## SCO5136 – Putative aminotransferase in Streptomyces coelicolor

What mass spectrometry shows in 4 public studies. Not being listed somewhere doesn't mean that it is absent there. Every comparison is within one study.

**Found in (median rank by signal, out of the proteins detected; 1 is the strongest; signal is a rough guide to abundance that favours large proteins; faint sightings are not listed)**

cultured cells; rank 960 of 1800 (4 studies, 700 to 970)

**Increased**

mycelium of Streptomyces coelicolor M145 from batch fermentations; 41 h vs 29 h after inoculation (after vs before phosphate depletion): 2.2x (n=3)
mycelium of Streptomyces coelicolor M1152 from batch fermentations; 65 h vs 33 h after inoculation (after vs before phosphate depletion): 1.8x (n=3)